Proteome of Yarrowia lipolytica YL53 wild-type cells 8 h into a time-course culture (1 to 125 of 4018)

YL53 is a strain of the oleaginous yeast Yarrowia lipolytica, studied here alongside W29 as a background for lipid and fatty acid engineering. Wild-type YL53 cells were harvested 8 h into a time-course culture. Soluble whole-cell proteins were quantified by TMTpro labelling and searched against a YL53-specific protein database.

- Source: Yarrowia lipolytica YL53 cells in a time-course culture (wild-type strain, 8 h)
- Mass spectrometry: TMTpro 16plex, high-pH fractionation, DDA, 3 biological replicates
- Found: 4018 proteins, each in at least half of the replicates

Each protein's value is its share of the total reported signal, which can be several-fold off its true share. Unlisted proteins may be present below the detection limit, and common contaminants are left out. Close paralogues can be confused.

id	protein	amount (%)
TEF	Note:Similar to TEF Elongation factor 1-alpha (Yarrowia lipolytica (strain CLIB 122 / E 150))	0.63
YALI_CBS10739_D009100.1	Note:Similar to HSA1 Heat shock protein 70 1 (Pichia angusta)	0.55
YALI_CBS10739_A000130.1	Note:Similar to EFT1 Elongation factor 2 (Komagataella pastoris)	0.46
YALI_CBS10739_E005310.1	Note:Similar to MET6 5-methyltetrahydropteroyltriglutamate--homocysteine methyltransferase (Candida albicans (strain SC5314 / ATCC MYA-2876))	0.45
GPD	Note:Similar to GPD Glyceraldehyde-3-phosphate dehydrogenase (Yarrowia lipolytica (strain CLIB 122 / E 150))	0.45
YALI_CBS10739_E005520.1	Note:Similar to CEF3 Elongation factor 3 (Candida albicans (strain SC5314 / ATCC MYA-2876))	0.4
YALI_CBS10739_A000050.1	Note:Similar to SSB1 Ribosome-associated molecular chaperone SSB1 (Candida albicans (strain WO-1))	0.35
YALI_CBS10739_F001220.1	Note:Similar to HSP60 Heat shock protein 60, mitochondrial (Candida albicans (strain SC5314 / ATCC MYA-2876))	0.33
YALI_CBS10739_B003910.1	Note:Similar to SSC1 Import motor subunit, mitochondrial (Saccharomyces cerevisiae (strain ATCC 204508 / S288c))	0.33
YALI_CBS10739_D003880.1	Note:Similar to ACO1 Aconitate hydratase, mitochondrial (Saccharomyces cerevisiae (strain ATCC 204508 / S288c))	0.33
ATP1	Note:Similar to ATP1 ATP synthase subunit alpha, mitochondrial (Yarrowia lipolytica (strain CLIB 122 / E 150))	0.31
YALI_CBS10739_F008200.1	Note:Similar to SPAC26F1.07 Uncharacterized oxidoreductase C26F1.07 (Schizosaccharomyces pombe (strain 972 / ATCC 24843))	0.3
YALI_CBS10739_C003160.1	Note:Similar to HSP90 Heat shock protein 90 homolog (Candida albicans (strain SC5314 / ATCC MYA-2876))	0.29
ENO	Note:Similar to ENO Enolase (Yarrowia lipolytica (strain CLIB 122 / E 150))	0.29
KAR2	Note:Similar to KAR2 Endoplasmic reticulum chaperone BiP (Yarrowia lipolytica (strain CLIB 122 / E 150))	0.28
YALI_CBS10739_C011440.1	Note:Similar to vgl1 Vigilin 1 (Schizosaccharomyces pombe (strain 972 / ATCC 24843))	0.28
YALI_CBS10739_E011410.1	Note:Similar to HSP104 Heat shock protein 104 (Saccharomyces cerevisiae (strain ATCC 204508 / S288c))	0.27
YALI_CBS10739_C008600.1	Note:Similar to FAS1 Fatty acid synthase subunit beta (Yarrowia lipolytica (strain CLIB 122 / E 150))	0.27
YALI_CBS10739_B001510.1	Note:Similar to ATP2 ATP synthase subunit beta, mitochondrial (Yarrowia lipolytica (strain CLIB 122 / E 150))	0.26
YALI_CBS10739_E013280.1		0.25
YALI_CBS10739_C010490.1	Note:Similar to FAS2 Fatty acid synthase subunit alpha (Candida albicans)	0.25
YALI_CBS10739_B005280.1	Note:Similar to YHB1 Flavohemoprotein (Candida albicans (strain SC5314 / ATCC MYA-2876))	0.24
PYC1	Note:Similar to PYC Pyruvate carboxylase (Pichia angusta)	0.24
YALI_CBS10739_E010610.1	Note:Similar to FBA1 Fructose-bisphosphate aldolase 1 (Paracoccidioides lutzii (strain ATCC MYA-826 / Pb01))	0.23
YALI_CBS10739_C008190.1	Note:Similar to RPP0 Large ribosomal subunit protein uL10 (Saccharomyces cerevisiae (strain ATCC 204508 / S288c))	0.23
PYK1	Note:Similar to PYK1 Pyruvate kinase (Yarrowia lipolytica (strain CLIB 122 / E 150))	0.23
PDH1	Note:Similar to PDH1 2-methylcitrate dehydratase, mitochondrial (Yarrowia lipolytica (strain CLIB 122 / E 150))	0.23
YALI_CBS10739_C011560.1	Note:Similar to PMA1 Plasma membrane ATPase 1 (Saccharomyces cerevisiae (strain ATCC 204508 / S288c))	0.23
YALI_CBS10739_E005510.1	Note:Similar to MSI3 Heat shock protein homolog SSE1 (Candida albicans (strain SC5314 / ATCC MYA-2876))	0.23
YALI_CBS10739_C005150.1	Note:Similar to OYE2 NADPH dehydrogenase 2 (Saccharomyces cerevisiae (strain ATCC 204508 / S288c))	0.23
YALI_CBS10739_E003970.1	Note:Similar to URA2 Multifunctional protein URA2 (Saccharomyces cerevisiae (strain ATCC 204508 / S288c))	0.22
YALI_CBS10739_E002880.1	Note:Similar to TKL1 Transketolase (Kluyveromyces lactis (strain ATCC 8585 / CBS 2359 / DSM 70799 / NBRC 1267 / NRRL Y-1140 / WM37))	0.21
YALI_CBS10739_C003640.1	Note:Similar to STI1 Heat shock protein STI1 (Saccharomyces cerevisiae (strain ATCC 204508 / S288c))	0.21
YALI_CBS10739_B005360.1	Note:Similar to RPL3 Large ribosomal subunit protein uL3 (Candida albicans (strain SC5314 / ATCC MYA-2876))	0.21
YALI_CBS10739_E015170.1	Note:Similar to HSA1 Heat shock protein 70 1 (Pichia angusta)	0.21
YALI_CBS10739_C004580.1	Note:Similar to ACC1 Acetyl-CoA carboxylase (Saccharomyces cerevisiae (strain ATCC 204508 / S288c))	0.21
YALI_CBS10739_A005120.1	Note:Protein of unknown function	0.21
YALI_CBS10739_E014930.1	Note:Similar to RPL8B Large ribosomal subunit protein eL8B (Candida albicans (strain SC5314 / ATCC MYA-2876))	0.21
YALI_CBS10739_F005160.1	Note:Similar to CDC48 Cell division control protein 48 (Saccharomyces cerevisiae (strain ATCC 204508 / S288c))	0.2
YALI_CBS10739_E001380.1	Note:Similar to Protein disulfide-isomerase (Humicola insolens)	0.2
YALI_CBS10739_C004550.1	Note:Similar to PIL1 Sphingolipid long chain base-responsive protein PIL1 (Saccharomyces cerevisiae (strain ATCC 204508 / S288c))	0.2
YALI_CBS10739_D008480.1	Note:Similar to CTHT_0048590 Dihydrolipoamide dehydrogenase (Chaetomium thermophilum (strain DSM 1495 / CBS 144.50 / IMI 039719))	0.2
nuam		0.19
YALI_CBS10739_E005880.3	Note:Similar to MDH1 Malate dehydrogenase, cytoplasmic (Candida albicans (strain SC5314 / ATCC MYA-2876))	0.19
YALI_CBS10739_E000560.1	Note:Similar to MIS1 C-1-tetrahydrofolate synthase, mitochondrial (Saccharomyces cerevisiae (strain ATCC 204508 / S288c))	0.19
YALI_CBS10739_E001260.1	Note:Similar to YALI0E02684g 2-methylcitrate synthase, mitochondrial (Yarrowia lipolytica (strain CLIB 122 / E 150))	0.19
YALI_CBS10739_E006720.1	Note:Similar to SHM2 Serine hydroxymethyltransferase, cytosolic (Candida albicans (strain SC5314 / ATCC MYA-2876))	0.19
YALI_CBS10739_F006110.1	Note:Similar to EIS1 Eisosome protein 1 (Candida glabrata (strain ATCC 2001 / BCRC 20586 / JCM 3761 / NBRC 0622 / NRRL Y-65 / CBS 138))	0.18
YALI_CBS10739_C011500.1	Note:Similar to YALI0B21846g 4-hydroxyphenylpyruvate dioxygenase (Yarrowia lipolytica (strain CLIB 122 / E 150))	0.18
YALI_CBS10739_F004980.1	Note:Similar to SAH1 Adenosylhomocysteinase (Candida albicans (strain SC5314 / ATCC MYA-2876))	0.18
PGK1	Note:Similar to PGK1 Phosphoglycerate kinase (Yarrowia lipolytica (strain CLIB 122 / E 150))	0.18
YALI_CBS10739_C000220.1	Note:Similar to PAB1 Polyadenylate-binding protein, cytoplasmic and nuclear (Yarrowia lipolytica (strain CLIB 122 / E 150))	0.18
YALI_CBS10739_D001280.1	Note:Similar to ILV5 Ketol-acid reductoisomerase, mitochondrial (Saccharomyces cerevisiae (strain ATCC 204508 / S288c))	0.18
YALI_CBS10739_C005930.1	Note:Similar to PACTB Acetyl-CoA acetyltransferase IB (Candida tropicalis)	0.18
YALI_CBS10739_F004210.2	Note:Similar to UBI3 Ubiquitin-ribosomal protein eS31 fusion protein (Candida albicans (strain SC5314 / ATCC MYA-2876))	0.17
YALI_CBS10739_C010540.1	Note:Similar to YOL057W Probable dipeptidyl peptidase 3 (Saccharomyces cerevisiae (strain ATCC 204508 / S288c))	0.17
ATP3	Note:Similar to ATP3 ATP synthase subunit gamma, mitochondrial (Yarrowia lipolytica (strain CLIB 122 / E 150))	0.17
YALI_CBS10739_C006240.1	Note:Similar to NUM1 Nuclear migration protein NUM1 (Saccharomyces cerevisiae (strain ATCC 204508 / S288c))	0.17
YALI_CBS10739_C010690.2	Note:Similar to glt1 Glutamate synthase	0.17
YALI_CBS10739_E004000.1	Note:Similar to gdh-1 NAD-specific glutamate dehydrogenase (Neurospora crassa (strain ATCC 24698 / 74-OR23-1A / CBS 708.71 / DSM 1257 / FGSC 987))	0.17
YALI_CBS10739_E008430.1	Note:Similar to RPS20 Small ribosomal subunit protein uS10 (Candida albicans (strain SC5314 / ATCC MYA-2876))	0.17
YALI_CBS10739_C002690.1	Note:Similar to FUMR Fumarate hydratase, mitochondrial (Rhizopus oryzae)	0.17
YALI_CBS10739_F001780.1	Note:Similar to IDP1 Isocitrate dehydrogenase	0.17
YALI_CBS10739_F006530.1	Note:Similar to tal1 Transaldolase (Schizosaccharomyces pombe (strain 972 / ATCC 24843))	0.17
YALI_CBS10739_D006720.1	Note:Similar to MDH1 Malate dehydrogenase, mitochondrial (Saccharomyces cerevisiae (strain ATCC 204508 / S288c))	0.17
ALA1	Note:Similar to ALA1 Alanine--tRNA ligase (Candida albicans (strain SC5314 / ATCC MYA-2876))	0.17
ACT1	Note:Similar to ACT1 Actin (Yarrowia lipolytica (strain CLIB 122 / E 150))	0.17
CCP1	Note:Similar to CCP1 Cytochrome c peroxidase, mitochondrial (Yarrowia lipolytica (strain CLIB 122 / E 150))	0.16
YALI_CBS10739_E011050.1	Note:Similar to YALI0E27071g Translationally-controlled tumor protein homolog (Yarrowia lipolytica (strain CLIB 122 / E 150))	0.16
RPS4	Note:Similar to RPS4 Small ribosomal subunit protein eS4 (Yarrowia lipolytica (strain CLIB 122 / E 150))	0.16
YALI_CBS10739_E009740.1	Note:Similar to RPS3 Small ribosomal subunit protein uS3 (Saccharomyces cerevisiae (strain ATCC 204508 / S288c))	0.16
YALI_CBS10739_A006070.1	Note:Similar to crn1 Coronin-like protein crn1 (Schizosaccharomyces pombe (strain 972 / ATCC 24843))	0.16
AAC1	Note:Similar to PET9 ADP,ATP carrier protein 2 (Saccharomyces cerevisiae (strain ATCC 204508 / S288c))	0.16
YALI_CBS10739_B002560.1	Note:Similar to gar1 D-galacturonate reductase (Hypocrea jecorina)	0.16
YALI_CBS10739_E013410.1	Note:Similar to PRD1 Saccharolysin (Saccharomyces cerevisiae (strain ATCC 204508 / S288c))	0.16
MBF1	Note:Similar to MBF1 Putative multi-protein-binding factor 1 (Yarrowia lipolytica (strain CLIB 122 / E 150))	0.16
YALI_CBS10739_E014690.1	Note:Similar to RPL20B Large ribosomal subunit protein eL20 (Candida albicans (strain SC5314 / ATCC MYA-2876))	0.16
YALI_CBS10739_F003330.1	Note:Similar to PGI1 Glucose-6-phosphate isomerase (Saccharomyces cerevisiae (strain ATCC 204508 / S288c))	0.16
RPS1	Note:Similar to RPS1 Small ribosomal subunit protein eS1 (Yarrowia lipolytica (strain CLIB 122 / E 150))	0.16
SOD1	Note:Similar to SOD1 Superoxide dismutase	0.16
YALI_CBS10739_A004460.1	Note:Similar to pep Mitochondrial-processing peptidase subunit beta (Neurospora crassa (strain ATCC 24698 / 74-OR23-1A / CBS 708.71 / DSM 1257 / FGSC 987))	0.15
YALI_CBS10739_A005150.1	Note:Similar to CHC1 Clathrin heavy chain (Saccharomyces cerevisiae (strain ATCC 204508 / S288c))	0.15
TPI1	Note:Similar to TPI1 Triosephosphate isomerase (Yarrowia lipolytica (strain CLIB 122 / E 150))	0.15
YALI_CBS10739_A003390.1	Note:Similar to RPS7A Small ribosomal subunit protein eS7A (Saccharomyces cerevisiae (strain ATCC 204508 / S288c))	0.15
YALI_CBS10739_B006500.1	Note:Similar to snz1 Probable pyridoxal 5'-phosphate synthase subunit PDX1 (Schizosaccharomyces pombe (strain 972 / ATCC 24843))	0.15
YALI_CBS10739_F000190.1	Note:Similar to glpK Glycerol kinase (Brucella anthropi (strain ATCC 49188 / DSM 6882 / CCUG 24695 / JCM 21032 / LMG 3331 / NBRC 15819 / NCTC 12168 / Alc 37))	0.15
YALI_CBS10739_F009900.1	Note:Similar to B14D6.310 Probable ATP-citrate synthase subunit 1 (Neurospora crassa (strain ATCC 24698 / 74-OR23-1A / CBS 708.71 / DSM 1257 / FGSC 987))	0.15
YALI_CBS10739_E014950.1	Note:Similar to RPL2 Large ribosomal subunit protein uL2 (Candida albicans (strain SC5314 / ATCC MYA-2876))	0.15
YALI_CBS10739_D004600.1	Note:Similar to MET5 Sulfite reductase	0.15
YALI_CBS10739_C006710.1	Note:Similar to SRV2 Adenylyl cyclase-associated protein (Saccharomyces cerevisiae (strain ATCC 204508 / S288c))	0.15
YALI_CBS10739_F004170.1	Note:Similar to EFB1 Elongation factor 1-beta (Candida albicans (strain WO-1))	0.15
YALI_CBS10739_D007260.1	Note:Similar to FAA1 Long-chain-fatty-acid--CoA ligase 1 (Saccharomyces cerevisiae (strain ATCC 204508 / S288c))	0.15
YALI_CBS10739_E016930.1	Note:Similar to ADE6 Phosphoribosylformylglycinamidine synthase (Saccharomyces cerevisiae (strain ATCC 204508 / S288c))	0.15
YALI_CBS10739_D010670.1	Note:Similar to ALD4 Potassium-activated aldehyde dehydrogenase, mitochondrial (Saccharomyces cerevisiae (strain ATCC 204508 / S288c))	0.15
YALI_CBS10739_E008220.1	Note:Similar to MIP11 MST50-interacting protein 11 (Pyricularia oryzae (strain 70-15 / ATCC MYA-4617 / FGSC 8958))	0.15
YALI_CBS10739_E014790.1		0.15
YALI_CBS10739_C008110.1	Note:Similar to Gpd2 Glycerol-3-phosphate dehydrogenase, mitochondrial (Mus musculus)	0.14
YALI_CBS10739_C002750.1	Note:Similar to ANB1 Eukaryotic translation initiation factor 5A (Candida albicans (strain SC5314 / ATCC MYA-2876))	0.14
YALI_CBS10739_B000850.1	Note:Similar to Got2 Aspartate aminotransferase, mitochondrial (Mus musculus)	0.14
YALI_CBS10739_F003970.1	Note:Similar to swoH Nucleoside diphosphate kinase (Emericella nidulans (strain FGSC A4 / ATCC 38163 / CBS 112.46 / NRRL 194 / M139))	0.14
YALI_CBS10739_E015870.1	Note:Protein of unknown function	0.14
YALI_CBS10739_E010140.1	Note:Similar to CDC60 Leucine--tRNA ligase, cytoplasmic (Saccharomyces cerevisiae (strain ATCC 204508 / S288c))	0.14
YALI_CBS10739_F001940.1	Note:Similar to SPAC922.07c Putative aldehyde dehydrogenase-like protein C922.07c (Schizosaccharomyces pombe (strain 972 / ATCC 24843))	0.14
YALI_CBS10739_C008170.1	Note:Similar to app1 Protein app1 (Schizosaccharomyces pombe (strain 972 / ATCC 24843))	0.14
YALI_CBS10739_F005740.1	Note:Similar to IPP1 Inorganic pyrophosphatase (Yarrowia lipolytica (strain CLIB 122 / E 150))	0.14
TIF1	Note:Similar to TIF1 ATP-dependent RNA helicase eIF4A (Yarrowia lipolytica (strain CLIB 122 / E 150))	0.14
YALI_CBS10739_F005270.1	Note:Similar to HSP78 Heat shock protein 78, mitochondrial (Candida albicans (strain SC5314 / ATCC MYA-2876))	0.14
YALI_CBS10739_E012620.1	Note:Similar to RPL32 Large ribosomal subunit protein eL32 (Saccharomyces cerevisiae (strain ATCC 204508 / S288c))	0.14
YALI_CBS10739_A003400.1	Note:Protein of unknown function	0.14
YALI_CBS10739_F002450.1	Note:Protein of unknown function	0.14
YALI_CBS10739_D004230.1	Note:Similar to RPL23A Large ribosomal subunit protein uL14 (Candida albicans (strain SC5314 / ATCC MYA-2876))	0.13
RPS6	Note:Similar to RPS6 Small ribosomal subunit protein eS6 (Yarrowia lipolytica (strain CLIB 122 / E 150))	0.13
YALI_CBS10739_B001060.1	Note:Similar to GPM1 Phosphoglycerate mutase (Candida albicans (strain SC5314 / ATCC MYA-2876))	0.13
YALI_CBS10739_F004760.1	Note:Protein of unknown function	0.13
MFE2	Note:Similar to fox-2 Peroxisomal hydratase-dehydrogenase-epimerase (Neurospora crassa (strain ATCC 24698 / 74-OR23-1A / CBS 708.71 / DSM 1257 / FGSC 987))	0.13
YALI_CBS10739_C007670.1	Note:Similar to RPS16 Small ribosomal subunit protein uS9 (Candida glabrata (strain ATCC 2001 / BCRC 20586 / JCM 3761 / NBRC 0622 / NRRL Y-65 / CBS 138))	0.13
YALI_CBS10739_F007450.1	Note:Similar to GDH NADP-specific glutamate dehydrogenase (Penicillium chrysogenum)	0.13
DED1	Note:Similar to DED1 ATP-dependent RNA helicase DED1 (Yarrowia lipolytica (strain CLIB 122 / E 150))	0.13
YALI_CBS10739_F009360.1	Note:Similar to KGD1 2-oxoglutarate dehydrogenase, mitochondrial (Saccharomyces cerevisiae (strain ATCC 204508 / S288c))	0.13
YALI_CBS10739_D010010.1	Note:Similar to SPAC22A12.16 Probable ATP-citrate synthase subunit 2 (Schizosaccharomyces pombe (strain 972 / ATCC 24843))	0.13
EGD1	Note:Similar to EGD1 Nascent polypeptide-associated complex subunit beta (Yarrowia lipolytica (strain CLIB 122 / E 150))	0.13
YALI_CBS10739_E010080.1	Note:Similar to RPL31 Large ribosomal subunit protein eL31 (Eremothecium gossypii (strain ATCC 10895 / CBS 109.51 / FGSC 9923 / NRRL Y-1056))	0.13
YALI_CBS10739_C011330.1	Note:Similar to GFA1 Glutamine--fructose-6-phosphate aminotransferase [isomerizing] (Saccharomyces cerevisiae (strain ATCC 204508 / S288c))	0.13
YALI_CBS10739_C007520.1	Note:Similar to SSZ1 Ribosome-associated complex subunit SSZ1 (Saccharomyces cerevisiae (strain ATCC 204508 / S288c))	0.13
YALI_CBS10739_D002310.1	Note:Similar to rps-14 Small ribosomal subunit protein uS11 (Caenorhabditis elegans)	0.13

Elongation factors, Hsp70-family chaperones, glyceraldehyde-3-phosphate dehydrogenase and methionine synthase MET6 lead the list. Fatty acid synthase subunits, acetyl-CoA carboxylase and pyruvate carboxylase are also prominent. Mitochondrial proteins such as aconitase, ATP synthase subunits and HSP60 rank high as well.